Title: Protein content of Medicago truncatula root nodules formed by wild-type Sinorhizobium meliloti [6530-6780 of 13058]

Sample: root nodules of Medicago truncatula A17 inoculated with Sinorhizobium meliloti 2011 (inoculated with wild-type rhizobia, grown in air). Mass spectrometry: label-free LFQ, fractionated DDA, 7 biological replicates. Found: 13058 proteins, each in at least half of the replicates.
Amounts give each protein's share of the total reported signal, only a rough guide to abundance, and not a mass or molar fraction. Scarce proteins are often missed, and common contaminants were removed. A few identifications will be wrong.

11425771 – Putative 5-nucleotidase [G7IS42] from Medicago truncatula  19 ppm
11413543 – Putative transcription factor Homobox-WOX family [G7LDQ2] from Medicago truncatula  19 ppm
G7JLE4 – SNF1-related kinase regulatory subunit gamma 1 from Medicago truncatula  19 ppm
eutA – Putative ectoine utilization protein from Sinorhizobium meliloti  19 ppm
25484197 – Multidrug resistance protein ABC transporter family protein [A0A072VKY1] from Medicago truncatula  19 ppm
ID:35919431 – ABC transporter,periplasmic solute-binding protein,induced by CAS amino acids,involved in amino acid or peptide transport from Sinorhizobium meliloti  19 ppm
SEO-F4 – Putative sieve element occlusion [E2FKJ3] from Medicago truncatula  19 ppm
11446868 – Dolichyl-phosphate beta-glucosyltransferase [G7L022] from Medicago truncatula  19 ppm
G7JQ35 – Pti1-like kinase from Medicago truncatula  19 ppm
MTR_3g063370 – Nodule Cysteine-Rich (NCR) secreted peptide [A0A072V8P6] from Medicago truncatula  19 ppm, seen in 6 of 7
11430699 – DNA replication licensing factor MCM7 [G7KST3] from Medicago truncatula  19 ppm
ID:35967944 – Phage-related repressor protein C from Sinorhizobium meliloti  19 ppm
bkdB – putative lipoamide acyltransferase component of branched-chain alpha-keto acid dehydrogenase complex protein from Sinorhizobium meliloti  19 ppm
MTR_2g026635 – Pentatricopeptide (PPR) repeat protein [A0A072VFP4] from Medicago truncatula  19 ppm, seen in 6 of 7
MTR_2g098850 – Cyclin-like protein [A0A072VMX4] from Medicago truncatula  19 ppm
G7LGK5 – NRAMP metal ion transporter 6 from Medicago truncatula  19 ppm
11433121 – Kinase interacting (KIP1-like) family protein [G7K0U4] from Medicago truncatula  19 ppm
11422342 – CASP-like protein [G7JJ29] from Medicago truncatula  19 ppm, seen in 4 of 7
11415708 – Putative cyanohydrin beta-glucosyltransferase [G7KED9] from Medicago truncatula  19 ppm
eutC – putative ornithine cyclodeaminase,involved in ectoine utilization from Sinorhizobium meliloti  19 ppm
25486104 – Extracellular dermal glycoprotein [A0A072V4P8] from Medicago truncatula  19 ppm
MTR_1g072740 – Pre-mRNA splicing factor [G7I2L6] from Medicago truncatula  19 ppm, seen in 6 of 7
G7KHG0 – Indole-3-acetaldehyde oxidase from Medicago truncatula  19 ppm
25484632 – Prefoldin subunit 4 [I3SEP8] from Medicago truncatula  19 ppm
MTR_1g100110 – Malectin/receptor-like kinase family protein [G7IE06] from Medicago truncatula  19 ppm, seen in 6 of 7
ID:35936527 – Putative sugar amine ABC transporter,periplasmic solute-binding protein from Sinorhizobium meliloti  19 ppm
25484194 – S-(hydroxymethyl)glutathione dehydrogenase [A0A072VKC1] from Medicago truncatula  19 ppm
25484292 – Kinesin light chain, putative [A0A072VMA4] from Medicago truncatula  19 ppm
macB – Putative macrolide export ATP-binding/permease protein from Sinorhizobium meliloti  19 ppm
G7JNL7 – C2 and GRAM domain plant-like protein from Medicago truncatula  19 ppm
25488516 – Transmembrane protein, putative [A0A072USW7] from Medicago truncatula  19 ppm
ID:35969139 – hypothetical protein from Sinorhizobium meliloti  19 ppm
fixM – FixM flavoprotein oxidoreductase from Sinorhizobium meliloti  19 ppm
25493693 – Cytochrome P450 family 71 protein [A0A072V0V4] from Medicago truncatula  19 ppm
A0A072UCR9 – Hydrogen peroxide induced protein, putative from Medicago truncatula  19 ppm, seen in 4 of 7
25491448 – Putative symplekin/Pta1 [A0A072UGV2] from Medicago truncatula  19 ppm
11427059 – S-acyltransferase [G7KW72] from Medicago truncatula  19 ppm
ycf1 – Protein TIC 214 [S4T063] from Medicago truncatula  19 ppm
11423570 – Alkaline phytoceramidase (APHC) [B7FKE9] from Medicago truncatula  19 ppm
11434785 – Putative thiol-disulphide oxidoreductase DCC [Q2HUB7] from Medicago truncatula  19 ppm
cysD – Putative sulfate adenylate transferase subunit 2 cysteine biosynthesis protein from Sinorhizobium meliloti  19 ppm
11430289 – Eukaryotic aspartyl protease family protein [G7JXM9] from Medicago truncatula  19 ppm
11440758 – Putative transcription factor bHLH family [G7IB14] from Medicago truncatula  19 ppm
11444955 – Transducin family protein/WD-40 repeat protein [G7JE61] from Medicago truncatula  19 ppm
I3S5D8 – Transmembrane protein, putative from Medicago truncatula  19 ppm, seen in 6 of 7
ID:35969044 – hypothetical protein from Sinorhizobium meliloti  19 ppm
A0A072U4J2 – Acyl-CoA N-acyltransferase (NAT) superfamily protein from Medicago truncatula  19 ppm
A0A072TU91 – Alpha-galactosidase from Medicago truncatula  19 ppm
G7LI03 – Glutathione S-transferase theta from Medicago truncatula  19 ppm
11421498 – Putative amino acid transporter, transmembrane domain-containing protein [G7II25] from Medicago truncatula  19 ppm
G7ICM9 – Basic helix loop helix protein BHLH4 from Medicago truncatula  19 ppm
nodP1 – NodP1 ATP-sulfurylase small subunit from Sinorhizobium meliloti  19 ppm
CDPK1 – Calcium-dependent kinase [Q5D875] from Medicago truncatula  19 ppm
MTR_5g084823 – Centromere/kinetochore zw10-like protein [A0A072UGQ3] from Medicago truncatula  19 ppm
11419393 – Putative regulator of nonsense-mediated decay, UPF3 [G7IYF2] from Medicago truncatula  19 ppm
11405787 – Putative phosphotransferase with a phosphate group as acceptor [G7K685] from Medicago truncatula  19 ppm
11419305 – Nucleoporin seh1-like protein [G7KHW1] from Medicago truncatula  19 ppm
MTR_4g021755 – RHOMBOID-like protein [A0A072UH17] from Medicago truncatula  19 ppm
25502559 – Proteasome subunit alpha type [B7FMD3] from Medicago truncatula  19 ppm
G7JMH6 – Peptidyl-prolyl cis-trans isomerase D from Medicago truncatula  19 ppm
ID:35938128 – Putative 3-hydroxyisobutyrate dehydrogenase from Sinorhizobium meliloti  19 ppm
25491339 – Putative transcription factor WD40-like family [A0A072UH09] from Medicago truncatula  19 ppm
11411500 – Putative peptidase S54, rhomboid domain-containing protein [G7KQP7] from Medicago truncatula  19 ppm
ID:35966595 – Putative sensor histidine kinase transmembrane protein from Sinorhizobium meliloti  19 ppm
11407187 – Pre-mRNA-splicing factor 38 [A2Q158] from Medicago truncatula  19 ppm
G7J865 – Putative adenosinetriphosphatase from Medicago truncatula  19 ppm
25493574 – Putative plant SNARE-like protein [A0A072UPG8] from Medicago truncatula  19 ppm
11422835 – 2OG-Fe(II) oxygenase family oxidoreductase [G7KM53] from Medicago truncatula  19 ppm
ID:35966491 – putative transmembrane protein from Sinorhizobium meliloti  19 ppm
G7K371 – Membrin from Medicago truncatula  19 ppm
11439958 – Transmembrane protein, putative [G7K7U7] from Medicago truncatula  19 ppm
11414214 – Beta-galactosidase [G7ICD0] from Medicago truncatula  19 ppm
G7JYZ5 – Putative ribose-phosphate diphosphokinase from Medicago truncatula  19 ppm
aidB – Putative acyl-CoA dehydrogenase from Sinorhizobium meliloti  19 ppm
gntK – Gluconokinase from Sinorhizobium meliloti  19 ppm
MTR_1g010100 – Pre-mRNA-splicing factor cwc-21, putative [A0A072VNT0] from Medicago truncatula  19 ppm
25490736 – Transmembrane protein, putative [B7FM91] from Medicago truncatula  19 ppm, seen in 6 of 7
11416744 – Histone-lysine N-methyltransferase setd3-like protein [G7LAK3] from Medicago truncatula  19 ppm
ID:35973399 – putative omega-amino acid--pyruvate aminotransferase from Sinorhizobium meliloti  19 ppm
ID:35935479 – Diguanylate cyclase/phosphodiesterase from Sinorhizobium meliloti  19 ppm
25489187 – Leucoanthocyanidin dioxygenase-like protein [A0A072V8N5] from Medicago truncatula  19 ppm
25491555 – Putative uracil phosphoribosyltransferase [A0A072UGW9] from Medicago truncatula  19 ppm
ID:35937682 – hypothetical protein from Sinorhizobium meliloti  19 ppm
25493187 – Receptor-like kinase [A0A072UNY3] from Medicago truncatula  19 ppm
MTR_5g006180 – Heat shock 70 kDa protein [G7K2D5] from Medicago truncatula  19 ppm
11418314 – Putative exosome complex RNA-binding protein 1/RRP40/RRP4 [B7FL19] from Medicago truncatula  19 ppm
MTR_1g086050 – Protein translocase subunit SecA [G7IBQ7] from Medicago truncatula  19 ppm
aspC – Aspartate aminotransferase from Sinorhizobium meliloti  19 ppm
11425299 – AAA family ATPase [G7KFD2] from Medicago truncatula  19 ppm
A7UQT0 – Oligopeptide transporter OPT family protein from Medicago truncatula  19 ppm, seen in 6 of 7
25490494 – ABC transporter A family protein [A0A072UUA7] from Medicago truncatula  19 ppm
25492170 – Carboxylesterase [A0A072UIY5] from Medicago truncatula  19 ppm
ID:35968980 – hypothetical protein from Sinorhizobium meliloti  19 ppm
G7KSA9 – Importin-like protein from Medicago truncatula  19 ppm
A0A072VCZ5 – Xanthine dehydrogenase/oxidase from Medicago truncatula  19 ppm
G7J8B8 – Non-specific serine/threonine protein kinase from Medicago truncatula  19 ppm
25496775 – Cyclin-dependent kinase [A0A072UB06] from Medicago truncatula  19 ppm
25482657 – Sucrose nonfermenting 1(SNF1)-related kinase [A0A072VGL4] from Medicago truncatula  19 ppm
G7IML5 – Fatty acid 2-hydroxylase-like protein from Medicago truncatula  19 ppm
deoD – Putative purine nucleoside phosphorylase from Sinorhizobium meliloti  19 ppm
ID:35935793 – hypothetical protein from Sinorhizobium meliloti  19 ppm
25487693 – Nucleic acid-binding, OB-fold-like protein [I3SMP7] from Medicago truncatula  19 ppm
25498874 – AT-hook motif nuclear-localized protein [A0A072U297] from Medicago truncatula  19 ppm
A0A072VQH4 – MFS transporter from Medicago truncatula  19 ppm
ID:35938030 – Putative regulatory protein,possibly two-component response regulator from Sinorhizobium meliloti  19 ppm
11421484 – DEAD-box ATP-dependent RNA helicase [G7L1R9] from Medicago truncatula  19 ppm
rlmN – Putative ribosomal RNA large subunit methyltransferase N from Sinorhizobium meliloti  19 ppm
cyaG2 – Putative adenylate cyclase from Sinorhizobium meliloti  19 ppm
G7KAI7 – Phage capsid scaffolding protein (GPO) serine peptidase from Medicago truncatula  19 ppm
G7JZV2 – Putative inositol-polyphosphate 5-phosphatase from Medicago truncatula  19 ppm
MTR_0332s0040 – Ubiquitin-conjugating enzyme [A0A072TGI6] from Medicago truncatula  19 ppm
ID:35968440 – Putative alpha-glycosylase from Sinorhizobium meliloti  19 ppm
11444548 – Glycoside hydrolase family 2 protein [G7LG20] from Medicago truncatula  19 ppm
lpsD – Lipopolysaccharide core biosynthesis glycosyl transferase from Sinorhizobium meliloti  19 ppm
ID:35973373 – Putative transposase from Sinorhizobium meliloti  19 ppm
ID:35967097 – hypothetical protein from Sinorhizobium meliloti  19 ppm
11439989 – Putative mitochondrial carrier protein [G7KAM5] from Medicago truncatula  19 ppm
11421756 – Cytochrome P450 family 71 protein [G7IUY2] from Medicago truncatula  19 ppm
A0A072V3N4 – ATP-dependent RNA helicase from Medicago truncatula  19 ppm
11420627 – Probable magnesium transporter [G7INM7] from Medicago truncatula  19 ppm
ID:35936477 – Putative transcriptional regulator,lysR family protein from Sinorhizobium meliloti  19 ppm
11433110 – Peptidyl-prolyl cis-trans isomerase E-like protein [B7FJM0] from Medicago truncatula  19 ppm
fdsB – Putative NAD-dependent formate dehydrogenase beta subunit from Sinorhizobium meliloti  19 ppm
MTR_0002s1060 – Glycoside hydrolase family 18 protein [A0A072TLJ8] from Medicago truncatula  19 ppm
11441325 – RALF-like protein [B7FIQ2] from Medicago truncatula  19 ppm
25495494 – Hexosyltransferase [G7ZV05] from Medicago truncatula  19 ppm
25490472 – 4-diphosphocytidyl-2-C-methyl-D-erythritol kinase [A0A072UU85] from Medicago truncatula  19 ppm
11439404 – Putative transcription factor WD40-like family [Q2HUD0] from Medicago truncatula  19 ppm
ID:35965501 – Putative pit accessory protein from Sinorhizobium meliloti  19 ppm
MTR_8g101950 – Peptidase M16 inactive domain protein [G7LJM3] from Medicago truncatula  19 ppm
A0A072VCR8 – Putative chromatin remodeler Bromodomain family from Medicago truncatula  19 ppm
gst1 – Putative glutathione S-transferase from Sinorhizobium meliloti  19 ppm
25485013 – Cytochrome P450 family protein [A0A072VQA6] from Medicago truncatula  19 ppm
25482881 – DNA topoisomerase I [A0A072VH94] from Medicago truncatula  19 ppm
11424693 – DnaJ-class molecular chaperone [G7IWH6] from Medicago truncatula  19 ppm
eutD – putative Xaa-Pro dipeptidase,involved in ectoine utilization from Sinorhizobium meliloti  19 ppm
hemF – putative coproporphyrinogen III oxidase,aerobic protein from Sinorhizobium meliloti  19 ppm
25501912 – Substrate carrier family protein [I3S3R1] from Medicago truncatula  19 ppm
11417543 – Putative nucleotide-binding alpha-beta plait domain-containing protein [B7FK95] from Medicago truncatula  19 ppm
25500328 – Putative RIN4, pathogenic type III effector avirulence factor Avr cleavage [A0A072TXB9] from Medicago truncatula  19 ppm
MTR_1g087440 – CTP synthase [G7IDT8] from Medicago truncatula  19 ppm
A0A072UNV5 – F-box-like/WD repeat TBL1XR1-like protein from Medicago truncatula  19 ppm
tmk – Putative thymidylate kinase,dTMP kinase from Sinorhizobium meliloti  19 ppm
A0A072VRS8 – Phosphatidylserine synthase from Medicago truncatula  19 ppm
11423660 – Putative K domain-containing protein [G7J7H1] from Medicago truncatula  19 ppm
11413908 – p-loop nucleoside triphosphate hydrolase superfamily protein [G7IF85] from Medicago truncatula  19 ppm
MTR_4g111810 – WD repeat-containing protein 55 [G7JRY6] from Medicago truncatula  19 ppm
11407876 – Protein DETOXIFICATION [G7JYX6] from Medicago truncatula  19 ppm
A0A072V416 – Phosphoglycerate mutase family protein from Medicago truncatula  19 ppm
25501067 – Structural maintenance of chromosomes protein [A0A072TZX1] from Medicago truncatula  19 ppm
G7J1D6 – Microtubule-associated TORTIFOLIA-like protein from Medicago truncatula  19 ppm
A0A072TYI2 – ABC transporter B family protein from Medicago truncatula  19 ppm
G7J552 – PWWP domain protein from Medicago truncatula  19 ppm
11441005 – Aldehyde dehydrogenase [G7LF15] from Medicago truncatula  19 ppm
G7KIV2 – Senescence-associated protein from Medicago truncatula  19 ppm
25502570 – Membrane lipoprotein lipid attachment site-like protein, putative [A0A072TQV0] from Medicago truncatula  19 ppm
11410991 – Peroxisome biogenesis protein [G7JIW5] from Medicago truncatula  19 ppm
25488136 – Uncharacterized protein [A0A072V7E7] from Medicago truncatula  19 ppm
25489580 – Glycine cleavage T-protein aminomethyltransferase [A0A072V145] from Medicago truncatula  19 ppm
25486480 – Replication protein A subunit [A0A072V862] from Medicago truncatula  19 ppm
ID:35968645 – Putative branched chain amino acid binding periplasmic ABC transporter from Sinorhizobium meliloti  19 ppm
25493356 – Reticuline oxidase-like protein [A0A072UQJ9] from Medicago truncatula  19 ppm
A0A072UYD2 – Neutral ceramidase from Medicago truncatula  19 ppm
G7JSN5 – Nudix hydrolase-like protein from Medicago truncatula  19 ppm
ID:35968693 – hypothetical protein from Sinorhizobium meliloti  19 ppm
MTR_1g111160 – Geranylgeranyl transferase type-2 subunit beta [A0A072VR22] from Medicago truncatula  19 ppm
G7LCY5 – Peptide methionine sulfoxide reductase family protein from Medicago truncatula  19 ppm
25491616 – Putative S-adenosyl-L-methionine-dependent methyltransferase [A0A072UI19] from Medicago truncatula  19 ppm
ID:35968627 – Transcription regulator GntR family from Sinorhizobium meliloti  19 ppm
11426577 – Calcium ion-binding protein [G7LIM1] from Medicago truncatula  18 ppm
25485014 – Oxidoreductase family, NAD-binding rossmann fold protein [A0A072VNJ9] from Medicago truncatula  18 ppm
11420161 – GrpE protein homolog [G7J465] from Medicago truncatula  18 ppm
MTR_1g090320 – RING-type E3 ubiquitin transferase [A0A072VNT9] from Medicago truncatula  18 ppm
11415596 – Putative signal recognition particle receptor, beta subunit, small GTPase superfamily, ARF type [G7K077] from Medicago truncatula  18 ppm
ID:35937426 – hypothetical protein from Sinorhizobium meliloti  18 ppm
MTR_4g065970 – Nodule Cysteine-Rich (NCR) secreted peptide [A0A072UKL5] from Medicago truncatula  18 ppm, seen in 5 of 7
11406501 – Putative ribosome biogenesis protein BRX1 [G7KSA6] from Medicago truncatula  18 ppm
11416645 – Alkaline phytoceramidase [Q2HVG4] from Medicago truncatula  18 ppm, seen in 4 of 7
11408827 – E3 ubiquitin-protein ligase RGLG2-like protein [G7KN55] from Medicago truncatula  18 ppm
rkpZ2 – Lipopolysaccharide processing protein (Polysaccharide chain length determinant protein),involved in capsule polysaccharide biosynthesis from Sinorhizobium meliloti  18 ppm
25494054 – Glycosyltransferase [A0A072UQZ0] from Medicago truncatula  18 ppm
nuoN – putative NADH dehydrogenase I chain N transmembrane protein from Sinorhizobium meliloti  18 ppm
11421900 – DUF946 family protein [G7IQP5] from Medicago truncatula  18 ppm
A0A072VAC9 – LRR receptor-like kinase from Medicago truncatula  18 ppm
A0A072UZ12 – Modifier OF SNC1 1, putative from Medicago truncatula  18 ppm
11425126 – Lung seven transmembrane receptor [A2Q492] from Medicago truncatula  18 ppm
A0A072U9H4 – Chlorophyll a-b binding protein, chloroplastic from Medicago truncatula  18 ppm
25487194 – Trehalose-6-phosphate synthase [A0A072VK67] from Medicago truncatula  18 ppm
25482512 – Mediator of RNA polymerase II transcription subunit 23 [A0A072VFJ4] from Medicago truncatula  18 ppm
25501756 – Glutamate-rich WD repeat protein [A0A072TTT6] from Medicago truncatula  18 ppm
ID:35937428 – hypothetical protein from Sinorhizobium meliloti  18 ppm
MTR_7g106760 – Fasciclin-like arabinogalactan protein 16 [A0A072U3I4] from Medicago truncatula  18 ppm
11418373 – Cytoplasmic membrane protein [G7J0A0] from Medicago truncatula  18 ppm
25480680 – 60S acidic ribosomal protein [B7FMX7] from Medicago truncatula  18 ppm
25489630 – PPR containing plant protein [A0A072V0E2] from Medicago truncatula  18 ppm
11419981 – Dynamin 4C-like protein [G7L7C1] from Medicago truncatula  18 ppm
ID:35935693 – hypothetical protein from Sinorhizobium meliloti  18 ppm, seen in 6 of 7
fadA – Putative acetyl-CoA acyltransferase from Sinorhizobium meliloti  18 ppm
ID:35917912 – ABC transporter,ATP-binding protein from Sinorhizobium meliloti  18 ppm
G7IQZ2 – LRR receptor-like kinase from Medicago truncatula  18 ppm
MTR_2g056000 – Nuclear transcription factor Y protein [A0A072V8R2] from Medicago truncatula  18 ppm
G7L5K6 – Putative sm-like protein Lsm7 from Medicago truncatula  18 ppm, seen in 5 of 7
25501823 – Actin-related protein ARP4 [A0A072TU70] from Medicago truncatula  18 ppm
ID:35967666 – hypothetical protein from Sinorhizobium meliloti  18 ppm
11408119 – MAP kinase kinase kinase-like protein [G7LDB6] from Medicago truncatula  18 ppm
A0A072VAC8 – Calcium-binding EF-hand protein from Medicago truncatula  18 ppm
MTR_4g011450 – U5 small nuclear ribonucleoprotein 200 kDa helicase [A0A072UH30] from Medicago truncatula  18 ppm
25488588 – Disease resistance protein (CC-NBS-LRR class) family protein [A0A072UT37] from Medicago truncatula  18 ppm
ID:35966518 – hypothetical protein from Sinorhizobium meliloti  18 ppm
G7K2M1 – AT-rich interactive domain protein from Medicago truncatula  18 ppm
11438044 – Shikimate/quinate hydroxycinnamoyltransferase [G7LC30] from Medicago truncatula  18 ppm
25479443 – Alpha/beta fold hydrolase [A0A072TKA0] from Medicago truncatula  18 ppm
G7KAG1 – Serine/Threonine-kinase SAPK1-like protein from Medicago truncatula  18 ppm
25495229 – Gibberellin-regulated family protein [I3T630] from Medicago truncatula  18 ppm
11439662 – Putative soyasapogenol B glucuronide galactosyltransferase [G7JQX3] from Medicago truncatula  18 ppm
G7JCR5 – 3,4-dihydroxy-2-butanone 4-phosphate synthase from Medicago truncatula  18 ppm
ID:35966852 – putative transmembrane protein from Sinorhizobium meliloti  18 ppm
25485156 – LRR/extensin 2 [A0A072VQ85] from Medicago truncatula  18 ppm
25496888 – Putative transcription factor C2H2 family [A0A072UBA1] from Medicago truncatula  18 ppm
MTR_3g116130 – Putative nucleotide-binding alpha-beta plait domain-containing protein [A0A072VE03] from Medicago truncatula  18 ppm
recF – DNA repair protein from Sinorhizobium meliloti  18 ppm
25493581 – Calcineurin B-like molecule protein [A0A072UP32] from Medicago truncatula  18 ppm
MTR_3g110460 – Putative tyrosine-protein kinase ephrin type A/B receptor [G7J3I9] from Medicago truncatula  18 ppm
A0A072TWF7 – Endoglucanase from Medicago truncatula  18 ppm
ID:35968539 – hypothetical protein from Sinorhizobium meliloti  18 ppm
25493707 – PPR containing plant protein [A0A072V0X3] from Medicago truncatula  18 ppm
11411334 – AP complex subunit sigma [G7LES2] from Medicago truncatula  18 ppm
MTR_2g462010 – COBRA-like protein [A0A072V7V6] from Medicago truncatula  18 ppm
25493424 – Heavy metal P-type ATPase [A0A072V003] from Medicago truncatula  18 ppm
ID:35969181 – Putative carbon monoxide dehydrogenase medium subunit transmembrane protein from Sinorhizobium meliloti  18 ppm
G7KQL9 – ABC-type cobalt transport system, ATPase component from Medicago truncatula  18 ppm
25489628 – Cytochrome b5-like heme/steroid-binding domain protein [A0A072UZD8] from Medicago truncatula  18 ppm
25500056 – 2OG-Fe(II) oxygenase family oxidoreductase [A0A072TKB5] from Medicago truncatula  18 ppm
11415211 – Molybdopterin synthase sulfur carrier subunit [G7IYH1] from Medicago truncatula  18 ppm
11407486 – Glycoprotein membrane GPI-anchored protein [G7I826] from Medicago truncatula  18 ppm
G7KC64 – Glycosyltransferase from Medicago truncatula  18 ppm
nodL – NodL Nod factor acetyltransferase from Sinorhizobium meliloti  18 ppm
MTR_0672s0010 – Nodule Cysteine-Rich (NCR) secreted peptide [A0A072TQ17] from Medicago truncatula  18 ppm, seen in 6 of 7
25499505 – Ubiquitin carboxyl-terminal hydrolase [A0A072U3G0] from Medicago truncatula  18 ppm
11438231 – Mechanosensitive ion channel protein [G7IDC2] from Medicago truncatula  18 ppm
11433569 – Monothiol glutaredoxin-S2 protein [G7KQZ6] from Medicago truncatula  18 ppm, seen in 4 of 7
11419717 – 39S ribosomal protein L47 [G7K3V1] from Medicago truncatula  18 ppm
25485599 – Putative THUMP domain-containing protein [A0A072VRE9] from Medicago truncatula  18 ppm
A0A072U3A1 – Alpha/beta hydrolase family protein from Medicago truncatula  18 ppm
11409732 – Cell cycle control protein, G10 family protein [G7LH30] from Medicago truncatula  18 ppm
MTR_8g031100 – AT-hook motif nuclear-localized protein [A0A072TNY7] from Medicago truncatula  18 ppm
11422181 – Major intrinsic protein (MIP) family transporter [B7FN52] from Medicago truncatula  18 ppm
MTR_2g071640 – Tobamovirus multiplication 2B protein [G7IJB3] from Medicago truncatula  18 ppm
MTR_1g492940 – Putative XS domain-containing protein [A0A072VN73] from Medicago truncatula  18 ppm
ID:35967151 – putative transmembrane protein from Sinorhizobium meliloti  18 ppm, seen in 6 of 7
G7LF66 – Heavy metal P-type ATPase from Medicago truncatula  18 ppm